Title: EIF3K (Eukaryotic translation initiation factor 3 subunit K) in Macaca fascicularis

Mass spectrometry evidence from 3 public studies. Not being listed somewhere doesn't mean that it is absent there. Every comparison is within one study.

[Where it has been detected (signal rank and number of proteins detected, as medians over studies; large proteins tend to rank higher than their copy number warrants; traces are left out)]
  spinal cord; no. 2200 of 5200 (1 study)
  liver; no. 2100 of 4300 (1 study)
  cerebral cortex; no. 2400 of 5300 (1 study)

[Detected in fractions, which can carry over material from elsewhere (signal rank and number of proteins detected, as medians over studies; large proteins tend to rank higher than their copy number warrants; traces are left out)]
  cerebral cortex, synaptosomes; no. 1800 of 7900 (1 study)